LOC100787208, HP domain-containing protein, Glycine max

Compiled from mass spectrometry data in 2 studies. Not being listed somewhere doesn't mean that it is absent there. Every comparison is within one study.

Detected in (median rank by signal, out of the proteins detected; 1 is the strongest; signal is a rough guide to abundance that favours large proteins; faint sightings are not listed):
  root  no. 930 of 5500 (1 study)
  leaf  no. 2300 of 7200 (1 study)

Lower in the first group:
  flooding (2 days) vs non-flooded, in mutant line — roots including hypocotyl of 4-day-old soybean seedlings, flooding-tolerant mutant line — 1.7x (n=3)